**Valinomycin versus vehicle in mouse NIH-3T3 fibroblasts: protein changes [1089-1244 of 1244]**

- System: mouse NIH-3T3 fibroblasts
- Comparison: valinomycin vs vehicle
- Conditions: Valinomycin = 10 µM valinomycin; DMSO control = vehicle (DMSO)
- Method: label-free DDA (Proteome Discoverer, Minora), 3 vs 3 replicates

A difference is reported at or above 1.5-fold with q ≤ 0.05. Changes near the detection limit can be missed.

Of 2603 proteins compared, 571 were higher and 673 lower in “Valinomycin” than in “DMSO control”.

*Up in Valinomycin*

| Gene name | Protein name | Fold | Replicates agreeing | q |
| --- | --- | --- | --- | --- |
| Tpm1 | Tropomyosin alpha-1 chain | 1.5× | 3/3 | 0.04 |
| Farp1 | FERM, ARHGEF and pleckstrin domain-containing protein 1 | 1.5× | 3/3 | 0.01 |
| Prrc2c | Protein PRRC2C | 1.5× | 3/3 | 0.007 |
| Eif3l | Eukaryotic translation initiation factor 3 subunit L | 1.5× | 3/3 | 0.003 |
| Lgals3 | Galectin-3 | 1.5× | 3/3 | 0.04 |
| Cttnbp2nl | CTTNBP2 N-terminal-like protein | 1.5× | 3/3 | 0.004 |
| Nop56 | Nucleolar protein 56 | 1.5× | 3/3 | 0.003 |
| Nsf | Vesicle-fusing ATPase | 1.5× | 3/3 | 0.001 |
| Nob1 | RNA-binding protein NOB1 | 1.5× | 3/3 | 0.007 |
| Metap1 | Methionine aminopeptidase 1 | 1.5× | 3/3 | 0.01 |
| Dstn | Destrin | 1.5× | 3/3 | 0.001 |
| Larp7 | La-related protein 7 | 1.5× | 3/3 | 0.02 |
| Psph | Phosphoserine phosphatase | 1.5× | 3/3 | 0.008 |
| Hspa1l | Heat shock 70 kDa protein 1-like | 1.5× | 3/3 | 0.02 |
| Chmp4b | Charged multivesicular body protein 4b | 1.5× | 3/3 | 0.001 |
| Cfap58 | Cilia- and flagella-associated protein 58 | 1.5× | 3/3 | 0.01 |
| Serpinb6 | Serpin B6 | 1.5× | 3/3 | 0.002 |
| Rbm42 | RNA-binding protein 42 | 1.5× | 3/3 | 0.02 |
| Rps29 | Small ribosomal subunit protein uS14 | 1.5× | 3/3 | 0.004 |
| Rps23 | Small ribosomal subunit protein uS12 | 1.5× | 3/3 | 0.006 |

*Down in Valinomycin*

| Symbol | Protein | Fold | Replicates agreeing | q |
| --- | --- | --- | --- | --- |
| Cep170 | Centrosomal protein of 170 kDa | 1.8× | 3/3 | 0.03 |
| Myo1d | Unconventional myosin-Id | 1.8× | 3/3 | 0.02 |
| Hook3 | Protein Hook homolog 3 | 1.8× | 3/3 | 0.008 |
| Apip | Methylthioribulose-1-phosphate dehydratase | 1.8× | 3/3 | 0.003 |
| Pqbp1 | Polyglutamine-binding protein 1 | 1.8× | 3/3 | 0.02 |
| Prdx4 | Peroxiredoxin-4 | 1.8× | 3/3 | 0.006 |
| Psmd9 | 26S proteasome non-ATPase regulatory subunit 9 | 1.8× | 3/3 | 0.0009 |
| Ppm1b | Protein phosphatase 1B | 1.8× | 3/3 | 0.005 |
| Dr1 | Protein Dr1 | 1.8× | 3/3 | 0.03 |
| Tubg1 | Tubulin gamma-1 chain | 1.8× | 3/3 | 0.002 |
| Lrp1 | Prolow-density lipoprotein receptor-related protein 1 | 1.8× | 3/3 | 0.0001 |
| Srpk2 | SRSF protein kinase 2 | 1.8× | 3/3 | 0.007 |
| Pdxdc1 | Pyridoxal-dependent decarboxylase domain-containing protein 1 | 1.8× | 3/3 | 0.03 |
| Septin11 | Septin-11 | 1.8× | 3/3 | 0.0003 |
| Wasf2 | Actin-binding protein WASF2 | 1.8× | 3/3 | 0.002 |
| Tbcc | Tubulin-specific chaperone C | 1.8× | 3/3 | 0.01 |
| Papss1 | Bifunctional 3'-phosphoadenosine 5'-phosphosulfate synthase 1 | 1.8× | 3/3 | 0.002 |
| Acap2 | Arf-GAP with coiled-coil, ANK repeat and PH domain-containing protein 2 | 1.8× | 3/3 | 0.02 |
| Aacs | Acetoacetyl-CoA synthetase | 1.8× | 3/3 | 0.0003 |
| Ubl4a | Ubiquitin-like protein 4A | 1.8× | 3/3 | 0.004 |
| Wdr43 | WD repeat-containing protein 43 | 1.8× | 3/3 | 0.01 |
| Gltp | Glycolipid transfer protein | 1.8× | 3/3 | 0.009 |
| Tubb4b | Tubulin beta-4B chain | 1.8× | 3/3 | 0.01 |
| Copz1 | Coatomer subunit zeta-1 | 1.8× | 3/3 | 0.001 |
| Txnl1 | Thioredoxin-like protein 1 | 1.8× | 3/3 | 0.003 |
| Coil | Coilin | 1.8× | 3/3 | 0.01 |
| Aldh3a2 | Aldehyde dehydrogenase family 3 member A2 | 1.8× | 3/3 | 0.01 |
| Rnf214 | RING finger protein 214 | 1.8× | 3/3 | 0.007 |
| Tmpo | Lamina-associated polypeptide 2, isoforms alpha/zeta | 1.8× | 3/3 | 0.01 |
| Sipa1l3 | Signal-induced proliferation-associated 1-like protein 3 | 1.8× | 3/3 | 0.03 |
| Ddx27 | Probable ATP-dependent RNA helicase DDX27 | 1.7× | 3/3 | 0.0009 |
| Nqo1 | NAD(P)H dehydrogenase [quinone] 1 | 1.7× | 3/3 | 0.02 |
| Tyms | Thymidylate synthase | 1.7× | 3/3 | 0.02 |
| Mpst | 3-mercaptopyruvate sulfurtransferase | 1.7× | 3/3 | 0.0008 |
| Dhrs1 | Dehydrogenase/reductase SDR family member 1 | 1.7× | 3/3 | 0.004 |
| Eps15l1 | Epidermal growth factor receptor substrate 15-like 1 | 1.7× | 3/3 | 0.03 |
| H2az2 | Histone H2A.V | 1.7× | 3/3 | 0.008 |
| Cox5b | Cytochrome c oxidase subunit 5B, mitochondrial | 1.7× | 3/3 | 0.002 |
| Ppig | Peptidyl-prolyl cis-trans isomerase G | 1.7× | 3/3 | 0.03 |
| Scp2 | Sterol carrier protein 2 | 1.7× | 3/3 | 0.0006 |
| Snrnp40 | U5 small nuclear ribonucleoprotein 40 kDa protein | 1.7× | 3/3 | 0.006 |
| H1-0 | Histone H1.0 | 1.7× | 3/3 | 0.0007 |
| Iah1 | Isoamyl acetate-hydrolyzing esterase 1 homolog | 1.7× | 3/3 | 0.04 |
| Aak1 | Uncharacterized protein FLJ45252 homolog | 1.7× | 3/3 | 0.003 |
| Rfc2 | Replication factor C subunit 2 | 1.7× | 3/3 | 0.003 |
| Csk | Tyrosine-protein kinase CSK | 1.7× | 3/3 | 0.008 |
| Thop1 | Thimet oligopeptidase | 1.7× | 3/3 | 0.04 |
| Gsn | Gelsolin | 1.7× | 3/3 | 0.001 |
| Shmt1 | Serine hydroxymethyltransferase, cytosolic | 1.7× | 3/3 | 0.0008 |
| Fip1l1 | Pre-mRNA 3'-end-processing factor FIP1 | 1.7× | 3/3 | 0.002 |
| Zc2hc1a | Zinc finger C2HC domain-containing protein 1A | 1.7× | 3/3 | 0.02 |
| Vps4b | Vacuolar protein sorting-associated protein 4B | 1.7× | 3/3 | 0.006 |
| Gorab | RAB6-interacting golgin | 1.7× | 3/3 | 0.003 |
| Gtf2f1 | General transcription factor IIF subunit 1 | 1.7× | 3/3 | 0.03 |
| Lsm7 | U6 snRNA-associated Sm-like protein LSm7 | 1.7× | 3/3 | 0.007 |
| Xpo5 | Exportin-5 | 1.7× | 3/3 | 0.01 |
| Vma22 | Vacuolar ATPase assembly protein VMA22 | 1.7× | 3/3 | 0.02 |
| Trim47 | E3 ubiquitin-protein ligase TRIM47 | 1.7× | 3/3 | 0.005 |
| Babam2 | BRISC and BRCA1-A complex member 2 | 1.7× | 3/3 | 0.01 |
| Rbm28 | RNA-binding protein 28 | 1.7× | 3/3 | 0.002 |
| Nol10 | Nucleolar protein 10 | 1.7× | 3/3 | 0.02 |
| Mtap | S-methyl-5'-thioadenosine phosphorylase | 1.7× | 3/3 | 0.0006 |
| Etfdh | Electron transfer flavoprotein-ubiquinone oxidoreductase, mitochondrial | 1.7× | 3/3 | 0.004 |
| Wfs1 | Wolframin | 1.7× | 3/3 | 0.03 |
| Scpep1 | Retinoid-inducible serine carboxypeptidase | 1.7× | 3/3 | 0.01 |
| Tnpo1 | Transportin-1 | 1.7× | 3/3 | 0.02 |
| Cav2 | Caveolin-2 | 1.7× | 3/3 | 0.01 |
| Acy1 | Aminoacylase-1 | 1.7× | 3/3 | 0.01 |
| Gaa | Lysosomal alpha-glucosidase | 1.7× | 3/3 | 0.007 |
| Cwf19l1 | CWF19-like protein 1 | 1.7× | 3/3 | 0.03 |
| Qki | KH domain-containing RNA-binding protein QKI | 1.7× | 3/3 | 0.001 |
| Acly | ATP-citrate synthase | 1.7× | 3/3 | 0.0003 |
| Ttll12 | Tubulin--tyrosine ligase-like protein 12 | 1.7× | 3/3 | 0.002 |
| Gramd4 | GRAM domain-containing protein 4 | 1.6× | 3/3 | 0.01 |
| Cs | Citrate synthase, mitochondrial | 1.6× | 3/3 | 0.001 |
| Gpt2 | Alanine aminotransferase 2 | 1.6× | 3/3 | 0.009 |
| Psmd3 | 26S proteasome non-ATPase regulatory subunit 3 | 1.6× | 3/3 | 0.007 |
| Mat2a | S-adenosylmethionine synthase isoform type-2 | 1.6× | 3/3 | 0.02 |
| Cops7a | COP9 signalosome complex subunit 7a | 1.6× | 3/3 | 0.03 |
| Stub1 | E3 ubiquitin-protein ligase CHIP | 1.6× | 3/3 | 0.0007 |
| Gphn | Gephyrin | 1.6× | 3/3 | 0.01 |
| Gsk3b | Glycogen synthase kinase-3 beta | 1.6× | 3/3 | 0.005 |
| Ctsd | Cathepsin D | 1.6× | 3/3 | 0.008 |
| Hdlbp | Vigilin | 1.6× | 3/3 | 0.0003 |
| Clasp1 | CLIP-associating protein 1 | 1.6× | 3/3 | 0.04 |
| Cand1 | Cullin-associated NEDD8-dissociated protein 1 | 1.6× | 3/3 | 0.0006 |
| Cdc5l | Cell division cycle 5-like protein | 1.6× | 3/3 | 0.001 |
| Shmt2 | Serine hydroxymethyltransferase, mitochondrial | 1.6× | 3/3 | 0.0006 |
| Rhoc | Rho-related GTP-binding protein RhoC | 1.6× | 3/3 | 0.008 |
| Gabarap | Gamma-aminobutyric acid receptor-associated protein | 1.6× | 3/3 | 0.03 |
| Ganab | Neutral alpha-glucosidase AB | 1.6× | 3/3 | 0.0004 |
| Srrt | Serrate RNA effector molecule homolog | 1.6× | 3/3 | 0.002 |
| Atp5f1c | ATP synthase F(1) complex subunit gamma, mitochondrial | 1.6× | 3/3 | 0.02 |
| Tomm40 | Mitochondrial import receptor subunit TOM40 homolog | 1.6× | 3/3 | 0.003 |
| Crot | Peroxisomal carnitine O-octanoyltransferase | 1.6× | 3/3 | 0.01 |
| Strn | Striatin | 1.6× | 3/3 | 0.03 |
| Abce1 | ATP-binding cassette sub-family E member 1 | 1.6× | 3/3 | 0.001 |
| Rnmt | mRNA cap guanine-N(7) methyltransferase | 1.6× | 3/3 | 0.03 |
| Golga2 | Golgin subfamily A member 2 | 1.6× | 3/3 | 0.006 |
| Cd34 | Hematopoietic progenitor cell antigen CD34 | 1.6× | 3/3 | 0.006 |
| Pnn | Pinin | 1.6× | 3/3 | 0.01 |
| Bag6 | Large proline-rich protein BAG6 | 1.6× | 3/3 | 0.0009 |
| Clpp | ATP-dependent Clp protease proteolytic subunit, mitochondrial | 1.6× | 3/3 | 0.007 |
| Rbm39 | RNA-binding protein 39 | 1.6× | 3/3 | 0.009 |
| Hp1bp3 | Heterochromatin protein 1-binding protein 3 | 1.6× | 3/3 | 0.002 |
| Osbpl3 | Oxysterol-binding protein-related protein 3 | 1.6× | 3/3 | 0.02 |
| Snrnp27 | U4/U6.U5 small nuclear ribonucleoprotein 27 kDa protein | 1.6× | 3/3 | 0.03 |
| Scyl1 | N-terminal kinase-like protein | 1.6× | 3/3 | 0.02 |
| Faf1 | FAS-associated factor 1 | 1.6× | 3/3 | 0.03 |
| Vwa5a | von Willebrand factor A domain-containing protein 5A | 1.6× | 3/3 | 0.002 |
| Dock8 | Dedicator of cytokinesis protein 8 | 1.6× | 3/3 | 0.04 |
| Dab2 | Disabled homolog 2 | 1.6× | 3/3 | 0.002 |
| Arf6 | ADP-ribosylation factor 6 | 1.6× | 3/3 | 0.005 |
| Gdi1 | Rab GDP dissociation inhibitor alpha | 1.6× | 3/3 | 0.03 |
| Hsdl2 | Hydroxysteroid dehydrogenase-like protein 2 | 1.5× | 3/3 | 0.04 |
| Ergic1 | Endoplasmic reticulum-Golgi intermediate compartment protein 1 | 1.5× | 3/3 | 0.04 |
| Arl14ep | ARL14 effector protein | 1.5× | 3/3 | 0.03 |
| Dhx9 | ATP-dependent RNA helicase A | 1.5× | 3/3 | 0.0009 |
| Atp2b1 | Plasma membrane calcium-transporting ATPase 1 | 1.5× | 3/3 | 0.002 |
| Aldh1l2 | Mitochondrial 10-formyltetrahydrofolate dehydrogenase | 1.5× | 3/3 | 0.003 |
| Wdr5 | WD repeat-containing protein 5 | 1.5× | 3/3 | 0.03 |
| Glod4 | Glyoxalase domain-containing protein 4 | 1.5× | 3/3 | 0.002 |
| Raly | RNA-binding protein Raly | 1.5× | 3/3 | 0.006 |
| Ldha | L-lactate dehydrogenase A chain | 1.5× | 3/3 | 0.002 |
| H2ac25 | Histone H2A type 3 | 1.5× | 3/3 | 0.006 |
| Tuba4a | Tubulin alpha-4A chain | 1.5× | 3/3 | 0.004 |
| H1-2 | Histone H1.2 | 1.5× | 3/3 | 0.005 |
| Sf3a2 | Splicing factor 3A subunit 2 | 1.5× | 3/3 | 0.04 |
| Ap3s1 | AP-3 complex subunit sigma-1 | 1.5× | 3/3 | 0.03 |
| Eif3k | Eukaryotic translation initiation factor 3 subunit K | 1.5× | 3/3 | 0.006 |
| Rbbp9 | Serine hydrolase RBBP9 | 1.5× | 3/3 | 0.02 |
| Pak1 | Serine/threonine-protein kinase PAK 1 | 1.5× | 3/3 | 0.01 |
| FAM120A | Constitutive coactivator of PPAR-gamma-like protein 1 | 1.5× | 3/3 | 0.03 |
| Sltm | SAFB-like transcription modulator | 1.5× | 3/3 | 0.03 |
| Copg2 | Coatomer subunit gamma-2 | 1.5× | 3/3 | 0.01 |
| Pdia6 | Protein disulfide-isomerase A6 | 1.5× | 3/3 | 0.0005 |